# TCAF1, TRPM8 channel associated factor 1 in Sus scrofa

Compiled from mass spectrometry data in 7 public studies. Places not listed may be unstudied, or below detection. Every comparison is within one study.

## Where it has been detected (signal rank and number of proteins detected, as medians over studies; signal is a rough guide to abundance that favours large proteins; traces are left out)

• pituitary gland — no. 1700 of 6400 (1 study)
• cerebral cortex — no. 1800 of 4600 (1 study)
• caudate nucleus — no. 2600 of 5100 (1 study)
• lung — no. 3200 of 6100 (1 study)
• liver — no. 3100 of 5600 (1 study)
• granulosa cells — no. 2900 of 4300 (1 study)
• right ventricle — no. 3300 of 5000 (1 study)
• longissimus dorsi muscle — no. 3500 of 5100 (1 study)